**PFKL, ATP-dependent 6-phosphofructokinase in Macaca mulatta**

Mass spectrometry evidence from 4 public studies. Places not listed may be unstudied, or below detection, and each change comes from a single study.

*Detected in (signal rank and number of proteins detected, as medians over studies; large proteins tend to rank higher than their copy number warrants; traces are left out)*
- entorhinal cortex [rank 340 of 1300 (1 study)]
- duodenum [rank 740 of 5900 (1 study)]
- primary visual cortex [rank 360 of 1200 (1 study)]
- spleen [rank 840 of 6400 (1 study)]
- stomach [rank 1000 of 6600 (1 study)]
- cecum [rank 1200 of 6500 (1 study)]
- hippocampus [rank 1200 of 5800 (1 study)]
- ileocecum [rank 1200 of 5300 (1 study)]
- lung [rank 1300 of 6200 (1 study)]
- kidney [rank 1300 of 5900 (1 study)]
- dorsolateral prefrontal cortex [rank 580 of 1100 (1 study)]
- hypothalamus [rank 1500 of 6100 (1 study)]
- liver [rank 1300 of 4900 (1 study)]
- thyroid gland [rank 1300 of 5000 (1 study)]
- fallopian tube [rank 1600 of 6400 (1 study)]
- supramarginal gyrus [rank 1600 of 6200 (1 study)]
- frontal pole [rank 1600 of 6000 (1 study)]
- superior temporal gyrus [rank 1600 of 6000 (1 study)]
- seminal plasma [rank 880 of 1600 (1 study)]
- femoral vein [rank 1300 of 3300 (1 study)]
- ovary [rank 1600 of 4400 (1 study)]
- pituitary gland [rank 2100 of 7200 (1 study)]
- skin of back [rank 2000 of 5300 (1 study)]
- thymus [rank 2300 of 6800 (1 study)]
- carotid artery [rank 1900 of 4500 (1 study)]
- pancreas [rank 2100 of 5300 (1 study)]
- facial skin [rank 1900 of 3400 (1 study)]
- aortic arch [rank 2200 of 4800 (1 study)]
- femoral artery [rank 2000 of 3500 (1 study)]
- adrenal gland [rank 3000 of 7100 (1 study)]
- uterus [rank 2500 of 4800 (1 study)]
- heart [rank 2200 of 3300 (1 study)]

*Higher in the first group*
- lens nucleus of female rhesus macaques; water-insoluble vs water-soluble fraction, old: 4.7× (n=4)